Title: Glutamine synthetase (glnA1), Mycobacterium tuberculosis [P9WN39]

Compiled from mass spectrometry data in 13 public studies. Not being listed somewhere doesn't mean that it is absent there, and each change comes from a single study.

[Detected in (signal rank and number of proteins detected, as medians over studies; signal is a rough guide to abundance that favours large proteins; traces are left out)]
• cultured cells  #23 of 2000 (11 studies, middle half 14 to 38)

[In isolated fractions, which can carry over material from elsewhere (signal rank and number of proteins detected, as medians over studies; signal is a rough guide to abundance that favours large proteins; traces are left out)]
• cultured cells, inner membrane domain  #3 of 570 (1 study)
• cultured cells, culture medium  #48 of 760 (2 studies, 34 to 62)

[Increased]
• acid stress pH 4.5 vs pH 6.5, in culture filtrate of Mycobacterium tuberculosis clinical isolate S169 cultures: 1.9-fold (n=3)